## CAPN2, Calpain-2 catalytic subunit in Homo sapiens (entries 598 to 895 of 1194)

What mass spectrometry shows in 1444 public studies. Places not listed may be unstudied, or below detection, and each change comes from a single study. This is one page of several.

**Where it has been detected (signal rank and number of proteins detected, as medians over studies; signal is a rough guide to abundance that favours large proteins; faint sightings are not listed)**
  451Lu cells | no. 1100 of 4000 (1 study)
  premotor cortex | no. 1100 of 3700 (1 study)
  gastric tumor tissue | no. 700 of 1500 (1 study)
  HaCaT cells | no. 1100 of 3900 (7 studies, 380 to 2900)
  SiHa cells | no. 690 of 1400 (1 study)
  urine | no. 840 of 2100 (2 studies, 760 to 920)
  amniotic fluid cells | no. 860 of 2200 (2 studies, 780 to 940)
  HK-2 cells | no. 1200 of 4600 (2 studies, 920 to 1600)
  dorsolateral prefrontal cortex | no. 980 of 2800 (1 study)
  SK-MEL-2 cells | no. 1500 of 6600 (1 study)
  blood | no. 1100 of 3400 (1 study)
  HaCaT cells (Homo sapiens with Human alphaherpesvirus 1) | no. 1400 of 5800 (1 study)
  medulla oblongata | no. 1000 of 2900 (1 study)
  iPSC-derived podocytes | no. 1100 of 3400 (1 study)
  lens | no. 590 of 980 (1 study)
  saliva (microbial community with Homo sapiens) | no. 630 of 1100 (1 study)
  H1944 cells | no. 980 of 2700 (1 study)
  acute myeloid leukemia cells | no. 1200 of 4300 (1 study)
  chronic lymphocytic leukemia cells | no. 1200 of 3800 (3 studies, 930 to 1700)
  dentate gyrus | no. 1300 of 4900 (1 study)
  hippocampus | no. 1200 of 4200 (3 studies, 1100 to 2300)
  skeletal muscle fibers | no. 860 of 2000 (4 studies, 530 to 960)
  brain | no. 1300 of 4500 (4 studies, 770 to 2100)
  pheochromocytoma cells | no. 1200 of 3600 (1 study)
  sensorimotor cortex | no. 1100 of 3200 (1 study)
  NCI-H23 cells | no. 1400 of 5400 (2 studies, 780 to 2100)
  microglia | no. 1600 of 7200 (1 study)
  hESC-derived organoids | no. 1600 of 7200 (1 study)
  HAP1 cells | no. 1600 of 7000 (12 studies, middle half 1300 to 2000)
  COR-L24 cells | no. 1800 of 8500 (1 study)
  bone marrow leukemic blasts | no. 910 of 2200 (1 study)
  cancer cell lines | no. 1600 of 6900 (2 studies, 420 to 2800)
  motor cortex | no. 1100 of 3000 (1 study)
  K562 cells | no. 1500 of 5900 (23 studies, middle half 1100 to 1800)
  hepatic progenitor cells | no. 1100 of 3400 (1 study)
  cerebral organoids | no. 1500 of 5700 (8 studies, middle half 1400 to 1600)
  MEL202 R625G-DEG cells | no. 1800 of 7900 (1 study)
  AML cells | no. 1600 of 6300 (2 studies, 1200 to 2000)
  vertebra | no. 1500 of 5700 (1 study)
  tumor | no. 1600 of 6200 (1 study)
  U1 cells (Homo sapiens with Human immunodeficiency virus 1) | no. 1600 of 6400 (1 study)
  mobilized peripheral blood CD34+ cells | no. 1800 of 8300 (1 study)
  occipital artery | no. 1300 of 4200 (1 study)
  middle temporal gyrus | no. 1100 of 3200 (1 study)
  22Rv1 cells | no. 1400 of 5100 (5 studies, 840 to 4700)
  T-REx-293 cells | no. 1700 of 7100 (2 studies, 1000 to 2300)
  liver | no. 1400 of 4800 (18 studies, middle half 1200 to 1700)
  NCI-H2030 cells | no. 1500 of 5600 (2 studies, 1300 to 1700)
  occipital cortex | no. 1200 of 3800 (1 study)
  blastocyst | no. 1500 of 5800 (1 study)
  breast cell lines | no. 990 of 2300 (1 study)
  SK-N-BE(2)-C cells | no. 1400 of 4700 (1 study)
  embryoid bodies | no. 1700 of 7200 (1 study)
  VM-Cub-1 cells | no. 1000 of 2400 (1 study)
  NBL-S cells | no. 1300 of 3900 (1 study)
  skull bone marrow | no. 1400 of 4300 (1 study)
  leukemic stem/progenitor cells | no. 1800 of 7800 (1 study)
  HEK293T cells | no. 1500 of 5500 (41 studies, middle half 1200 to 1800)
  SUIT-2 cells | no. 1000 of 2500 (1 study)
  KYSE-270 cells | no. 1900 of 8300 (1 study)
  Flp-In 293 cells | no. 1800 of 7700 (1 study)
  MKN cells | no. 980 of 2200 (1 study)
  MDA-MB-436 cells | no. 840 of 1600 (1 study)
  pelvis | no. 1500 of 5400 (1 study)
  induced neurons | no. 1700 of 6700 (4 studies, 1400 to 3700)
  placenta | no. 820 of 1500 (2 studies, 710 to 930)
  gingival crevicular fluid (Homo sapiens with microbial community) | no. 1000 of 2500 (1 study)
  ME-1 cells | no. 1600 of 5800 (1 study)
  sural nerve | no. 640 of 920 (1 study)
  umbilical cord blood | no. 990 of 2200 (1 study)
  Ishikawa cells | no. 1500 of 5400 (2 studies, 1100 to 2000)
  SK-N-BE(2) cells | no. 1700 of 6600 (2 studies, 1300 to 2100)
  ileal surface epithelium | no. 690 of 1100 (1 study)
  metastatic tumor | no. 970 of 2100 (1 study)
  intervertebral disc | no. 800 of 1400 (1 study)
  kidney organoids | no. 1300 of 3800 (2 studies, 1200 to 1500)
  HD-MB03 cells | no. 1400 of 4300 (2 studies, 1400 to 1500)
  primary hepatocytes | no. 1600 of 5400 (2 studies, 1200 to 2000)
  MOLM-13 cells | no. 1900 of 7600 (2 studies, 1800 to 2000)
  hepatocyte spheroids | no. 1200 of 3200 (3 studies, 1200 to 1400)
  iPSC-derived cardiac cells | no. 1800 of 6800 (1 study)
  prostate cancer cells | no. 1900 of 7100 (3 studies, 1000 to 2100)
  LGG275 astrocytoma cells | no. 1600 of 5300 (1 study)
  gastric tumor tissue immune cells | no. 900 of 1600 (1 study)
  bone marrow | no. 1400 of 3800 (2 studies, 1300 to 1400)
  MNT-1 cells | no. 1700 of 5800 (2 studies, 1600 to 1700)
  proximal colon | no. 880 of 1600 (1 study)
  SUIT-2.028 cells | no. 930 of 1700 (1 study)
  U937 cells | no. 1700 of 5400 (6 studies, 1200 to 2900)
  sperm | no. 1500 of 4500 (6 studies, 480 to 2200)
  293T cells | no. 1700 of 5400 (2 studies, 1100 to 2200)
  pluripotent stem cell-derived neurons | no. 1500 of 4100 (1 study)
  VCaP cells | no. 1800 of 6300 (2 studies, 1700 to 2000)
  iPSC-derived macrophages | no. 1600 of 4500 (4 studies, 1400 to 2100)
  bile | no. 1000 of 2000 (2 studies, 860 to 1200)
  peripheral blood leukocytes | no. 1500 of 4100 (1 study)
  distal colon | no. 920 of 1600 (1 study)
  blood platelets | no. 1300 of 3200 (3 studies, 1100 to 1400)
  soleus muscle | no. 1600 of 4700 (2 studies, 660 to 2500)
  RH36 cells | no. 1500 of 4300 (1 study)
  Hep3B2.1-7 cells | no. 1900 of 6600 (1 study)
  dermal interstitial fluid | no. 850 of 1300 (1 study)
  seminal vesicle | no. 1000 of 1800 (1 study)
  NB1 cells | no. 2200 of 8300 (2 studies, 1400 to 3000)
  terminal ileum | no. 930 of 1500 (1 study)
  intervertebral disc (Homo sapiens with Mycobacterium tuberculosis) | no. 890 of 1400 (1 study)
  induced hepatocytes | no. 1800 of 5900 (1 study)
  MEG-01 cells | no. 2100 of 7300 (2 studies, 2000 to 2100)
  LS174T cells | no. 1900 of 6000 (1 study)
  neural stem cell spheroids | no. 1200 of 2600 (1 study)
  A2780 cells | no. 2100 of 7300 (3 studies, 750 to 2100)
  duodenum | no. 940 of 1500 (1 study)
  jejunal enterocytes | no. 1900 of 6200 (1 study)
  RD cells (Homo sapiens with Enterovirus A71) | no. 1200 of 2600 (1 study)
  iPSC-derived neurons | no. 2000 of 6900 (5 studies, 1300 to 2600)
  NT2-D1 cells | no. 1700 of 4800 (1 study)
  VL-17A cells | no. 1900 of 6100 (1 study)
  WM-266-4 cells | no. 1200 of 2500 (1 study)
  SK-MEL-239 cells | no. 1700 of 4700 (1 study)
  iPSC-derived midbrain progenitor cells | no. 2000 of 6700 (1 study)
  92-1 cells | no. 1400 of 2900 (1 study)
  endometrium | no. 1600 of 4000 (1 study)
  neuroblastoma cells | no. 1600 of 3800 (1 study)
  OCI-AML5 cells | no. 2000 of 5900 (1 study)
  outer annulus fibrosus | no. 990 of 1500 (1 study)
  skin-derived mast cells | no. 1600 of 4100 (1 study)
  prostate | no. 1300 of 2500 (3 studies, 650 to 1600)
  H4 neuroglioma cells | no. 1500 of 3500 (1 study)
  293T cells (Homo sapiens with Severe acute respiratory syndrome coronavirus 2) | no. 2300 of 7600 (1 study)
  Huh7 xenograft tumor (Homo sapiens with Mus musculus) | no. 1700 of 4400 (1 study)
  Huh7 cells | no. 2200 of 7400 (8 studies, middle half 950 to 3800)
  semen | no. 1100 of 1800 (1 study)
  spleen | no. 1500 of 3200 (1 study)
  OVCAR-3 cells | no. 2500 of 8700 (2 studies, 1300 to 3600)
  N/TERT-1 keratinocytes | no. 2200 of 6900 (1 study)
  teratoma | no. 1500 of 3400 (1 study)
  cerebellar cortex | no. 1000 of 1500 (1 study)
  Ewing sarcoma cells | no. 2300 of 7300 (1 study)
  SET-2 cells | no. 2100 of 5900 (1 study)
  appendix | no. 1200 of 2000 (1 study)
  GAMG cells | no. 2300 of 7000 (2 studies, 360 to 4200)
  HMC3 cells | no. 2400 of 8100 (2 studies, 1400 to 3500)
  KMS-34 cells | no. 1900 of 4700 (1 study)
  hepatocytes | no. 1700 of 3800 (6 studies, 1600 to 2300)
  double-positive cells | no. 2100 of 5800 (1 study)
  SK-N-BE(2) cells (Homo sapiens with Human alphaherpesvirus 3) | no. 2100 of 5600 (1 study)
  OV81.2 cells | no. 2400 of 7200 (1 study)
  surgical drain fluid | no. 1200 of 1700 (1 study)
  BE(2)-C cells | no. 2100 of 5400 (2 studies, 1900 to 2300)
  MCF-7 cells | no. 2000 of 5000 (19 studies, middle half 1400 to 2500)
  RPMI 8226 cells | no. 2000 of 4900 (1 study)
  CD34+ bone marrow cells | no. 1800 of 4100 (1 study)
  stratum corneum | no. 1700 of 3500 (1 study)
  cortical neurons | no. 1400 of 2200 (1 study)
  SKM-1 cells | no. 2300 of 6000 (1 study)
  Burkitt lymphoma tumor | no. 2100 of 4900 (1 study)
  HCT-15 cells | no. 2300 of 5900 (2 studies, 1100 to 3500)
  MKN45 cells | no. 1500 of 2400 (1 study)
  H460 cells | no. 2100 of 4800 (2 studies, 1900 to 2200)
  SW1463 cells | no. 2800 of 8600 (1 study)
  ML-2 cells | no. 2300 of 5800 (1 study)
  NUGC cells | no. 1400 of 2200 (1 study)
  platelets | no. 1800 of 3500 (4 studies, 740 to 1900)
  MUTZ-3 cells | no. 2000 of 4200 (1 study)
  embryonic stem cells | no. 2800 of 8100 (2 studies, 1800 to 3700)
  frontal lobe | no. 1700 of 3000 (1 study)
  LUHMES cells | no. 2100 of 4700 (2 studies, 1600 to 2600)
  tumor-associated macrophages | no. 2100 of 4700 (2 studies, 630 to 3600)
  iPS cells | no. 2600 of 7100 (2 studies, 2600 to 2700)
  LNCaP cells | no. 2500 of 6400 (4 studies, 1000 to 4400)
  K029A cells | no. 2600 of 6600 (1 study)
  Huh7 cells (Homo sapiens with Severe acute respiratory syndrome coronavirus 2) | no. 2400 of 5900 (2 studies, 1200 to 3700)
  AMO-1 cells | no. 2300 of 5300 (1 study)
  Mono-Mac-6 cells | no. 2500 of 6000 (1 study)
  melanoma tumor | no. 1700 of 2700 (1 study)
  blood neutrophils | no. 2100 of 4300 (5 studies, 1500 to 2800)
  neurons | no. 2500 of 5800 (1 study)
  NUGC-4 cells | no. 1600 of 2300 (1 study)
  iPSC-derived dopaminergic neurons | no. 3100 of 8800 (1 study)
  MCF7 and T47D cells | no. 2800 of 7400 (1 study)
  trophectoderm-like cells | no. 3100 of 8600 (1 study)
  low-density neutrophils | no. 1900 of 3100 (1 study)
  Huh1 cells | no. 2600 of 5900 (2 studies, 2000 to 3200)
  LOUCY cells | no. 2100 of 3600 (1 study)
  HepAD38 cells | no. 2300 of 4400 (1 study)
  brainstem organoids | no. 1900 of 3000 (1 study)
  OCI-AML3 cells | no. 2300 of 4300 (3 studies, 1700 to 3200)
  NB4 cells | no. 2700 of 6000 (1 study)
  HSC-6 cells | no. 2000 of 3200 (1 study)
  MCF7-TR cells | no. 2000 of 3100 (1 study)
  prostate tumor orthograft (Homo sapiens with Mus musculus) | no. 1900 of 3000 (1 study)
  SaOS-2 cells | no. 2600 of 5400 (2 studies, 1500 to 3800)
  intracellular in epithelial cells (Pseudomonas aeruginosa with Homo sapiens) | no. 2400 of 4200 (1 study)
  Flp-In T-REx 293 cells | no. 3300 of 8300 (1 study)
  KG-1 cells | no. 2900 of 6000 (1 study)
  Kasumi-1 cells | no. 2700 of 5000 (2 studies, 1400 to 3900)
  SIG-M5 cells | no. 2900 of 5800 (1 study)
  hippocampal graft (Homo sapiens with Mus musculus) | no. 3300 of 7600 (1 study)
  pelvis bone marrow | no. 2800 of 5500 (1 study)
  H9 embryonic stem cells | no. 2700 of 4600 (1 study)
  HepG2 cells | no. 3400 of 7000 (14 studies, middle half 1900 to 4000)
  NALM-6 cells | no. 3700 of 8100 (1 study)
  pluripotent stem cells | no. 3100 of 5600 (1 study)
  stem cell-derived cerebral organoids | no. 3100 of 5600 (1 study)
  neutrophils | no. 2900 of 5000 (1 study)
  telencephalic organoids | no. 3200 of 5900 (1 study)
  MM6 cells | no. 3300 of 5900 (1 study)
  induced pluripotent stem cells | no. 3800 of 7900 (12 studies, middle half 3400 to 4100)
  SD-1 cells | no. 3200 of 5700 (1 study)
  OV231 cells | no. 3800 of 7200 (1 study)
  Merkel cell carcinoma xenograft tumor (Homo sapiens with Mus musculus) | no. 4700 of 11000 (1 study)
  KG-1a cells | no. 3600 of 6000 (1 study)
  PEO1 cells | no. 3700 of 6300 (1 study)
  UT-7 cells | no. 3600 of 5900 (1 study)
  HEL cells | no. 3800 of 5500 (1 study)
  Jurkat cells | no. 4400 of 7200 (2 studies, 4100 to 4700)
  HMy2.C1R cells | no. 4700 of 7700 (1 study)
  LNCaP AI cells | no. 4600 of 6700 (1 study)

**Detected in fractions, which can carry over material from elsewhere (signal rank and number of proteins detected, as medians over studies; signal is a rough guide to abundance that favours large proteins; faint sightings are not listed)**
  fibroblasts, cytosol (Homo sapiens with Murine respirovirus) | no. 98 of 5900 (1 study)
  fibroblasts, cytosol | no. 100 of 6100 (1 study)
  MDA-MB-231 cells, sheddome supernatant | no. 66 of 2100 (1 study)
  pancreatic cancer cell lines, cell surface | no. 140 of 3600 (1 study)
  foreskin fibroblasts, cytoplasm | no. 230 of 5900 (1 study)
  AGS cells, extracellular vesicles (Homo sapiens with Helicobacter pylori) | no. 130 of 1600 (1 study)
  engineered vascular tissue, soluble extract | no. 310 of 8100 (1 study)
  lung fibroblasts, extracellular matrix | no. 100 of 850 (1 study)
  MDA-MB-231 cells, cytosol | no. 240 of 4200 (1 study)
  HCT116 cells, cytoplasm | no. 200 of 3000 (2 studies, 71 to 330)
  MDA-MB-231 cells, mitochondria | no. 170 of 2100 (1 study)
  16HBE14o- cells, extracellular vesicles | no. 130 of 1200 (1 study)
  HT-1197 cells, amyloid fraction | no. 150 of 1500 (1 study)
  appendix, lysosome-enriched fraction | no. 200 of 2100 (1 study)
  cancer-associated myofibroblasts, culture medium | no. 150 of 1000 (1 study)
  brain white matter, myelin | no. 320 of 4600 (1 study)
  salivary pellicle, pellicle | no. 100 of 450 (1 study)
  lung, soluble fraction | no. 240 of 2300 (1 study)
  IMR-90 cells, insoluble fraction | no. 420 of 7300 (1 study)
  aorta, anion exchange early peak | no. 170 of 1200 (1 study)
  lung microvascular endothelial cells, culture medium | no. 88 of 300 (1 study)
  nasal epithelial cells, mucus | no. 320 of 4000 (1 study)
  PANC-1 cells, culture medium | no. 280 of 2800 (1 study)
  MDA-MB-231 cells, culture medium | no. 270 of 2700 (3 studies, 270 to 490)
  trophectoderm stem cells, extracellular vesicles | no. 250 of 2300 (1 study)
  bronchoalveolar lavage fluid, depleted of abundant proteins | no. 220 of 1700 (1 study)
  spinal cord, synaptoneurosomes | no. 400 of 5500 (1 study)
  PC-3 cells, extracellular vesicles | no. 330 of 3600 (1 study)
  aorta, anion exchange late peak | no. 190 of 1200 (1 study)
  bronchial epithelial cells, mucus | no. 340 of 4000 (1 study)
  AGS cells, extracellular vesicles | no. 210 of 1400 (1 study)
  glioblastoma cells, culture medium | no. 270 of 2400 (1 study)
  aorta, heparin cation exchange peak | no. 240 of 1900 (1 study)
  engineered vascular tissue, ECM-enriched extract (guanidine) | no. 520 of 7800 (1 study)
  SiHa cells, cytoplasm | no. 290 of 2200 (1 study)
  pancreatic cancer cell lines, culture medium | no. 340 of 2900 (2 studies, 200 to 480)
  brain microvascular endothelial cells, extracellular vesicles | no. 290 of 2200 (2 studies, 260 to 320)
  HPDE cells, culture medium | no. 290 of 2000 (1 study)
  pancreatic cancer cell lines, nucleus | no. 350 of 2800 (1 study)
  MIA PaCa-2 cells, culture medium | no. 350 of 2600 (2 studies, 320 to 380)
  MT-2 cells, extracellular vesicles (Homo sapiens with human T-lymphotropic virus 1) | no. 170 of 570 (1 study)
  fibroblasts, organelles (Homo sapiens with Murine respirovirus) | no. 580 of 6700 (1 study)
  plasma cells, cell surface | no. 420 of 3500 (1 study)
  MDA-MB-231 cells, extracellular vesicles | no. 290 of 1600 (2 studies, 180 to 400)
  virions (Human betaherpesvirus 5 with Homo sapiens) | no. 360 of 2300 (2 studies, 190 to 530)
  cancer-associated fibroblasts, culture medium | no. 490 of 4100 (1 study)
  iPSC-derived astrocytes, extracellular vesicles | no. 460 of 3600 (1 study)
  HIPEC cells, extracellular vesicles (Homo sapiens with Human betaherpesvirus 5) | no. 370 of 2300 (1 study)
  fibroblasts, organelles | no. 640 of 6700 (1 study)
  3D bone model, culture medium | no. 380 of 2300 (1 study)
  HIPEC cells, extracellular vesicles | no. 380 of 2200 (1 study)
  BEAS-2B cells, cytoplasm | no. 500 of 3800 (1 study)
  HCC4011 cells, culture medium | no. 240 of 850 (1 study)
  ASC52telo cells, extracellular vesicles | no. 500 of 3700 (1 study)
  aorta, whole extract | no. 290 of 1200 (1 study)
  colorectal cancer cell lines, culture medium | no. 540 of 4100 (1 study)
  RKO cells, culture medium | no. 400 of 2200 (1 study)
  umbilical vein endothelial cells, mitochondria (Homo sapiens with Acinetobacter baumannii) | no. 430 of 2600 (1 study)
  BJ fibroblasts, protein aggregates | no. 330 of 1500 (1 study)
  pancreatic stellate cells, culture medium | no. 400 of 2100 (1 study)
  myotubes, culture medium | no. 430 of 2500 (1 study)
  myoblasts, membranes | no. 480 of 3000 (1 study)
  RT4 cells, amyloid fraction | no. 320 of 1300 (1 study)
  HEK293 cells, cytosol | no. 520 of 3500 (1 study)
  16HBE14o- cells, microvesicles | no. 550 of 3800 (1 study)
  iPSC-derived astrocytes, extracellular vesicles (Homo sapiens with JC polyomavirus) | no. 540 of 3600 (1 study)
  keratinocytes, integrin adhesion complexes | no. 350 of 1500 (1 study)
  lung cancer cell lines, culture medium | no. 590 of 4100 (1 study)
  IMR-90 cells, lysosomes | no. 330 of 1300 (1 study)
  angular gyrus, sarkosyl-insoluble fraction | no. 580 of 4000 (1 study)
  cardiac progenitor cells, extracellular vesicles | no. 340 of 1300 (1 study)
  ascites, extracellular vesicles | no. 450 of 2400 (2 studies, 320 to 590)
  MDA-MB-231 cells, nucleus | no. 640 of 4600 (1 study)
  urine, extracellular vesicles | no. 390 of 1600 (2 studies, 320 to 450)
  A549 cells, late endosomes (Homo sapiens with Influenza A virus) | no. 820 of 7200 (1 study)
  MOLM-14 cells, extracellular vesicles | no. 520 of 2800 (1 study)
  PANC-1 cells, extracellular vesicles | no. 490 of 2500 (1 study)
  pancreatic ductal adenocarcinoma cells, secretome | no. 540 of 3100 (1 study)
  skin, cellular extract | no. 390 of 1500 (1 study)
  DOK cells, migrasomes | no. 490 of 2300 (1 study)